**GSONMT00053047001, Plastin-2 in Oncorhynchus mykiss**

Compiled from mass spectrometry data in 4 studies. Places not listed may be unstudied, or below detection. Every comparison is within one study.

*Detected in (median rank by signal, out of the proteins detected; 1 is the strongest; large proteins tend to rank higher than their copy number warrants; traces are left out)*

- posterior intestinal mucosa (Oncorhynchus mykiss with Yersinia ruckeri) — no. 78 of 1700 (1 study)
- brain — no. 250 of 1400 (1 study)
- blood plasma — no. 220 of 380 (2 studies, 160 to 270)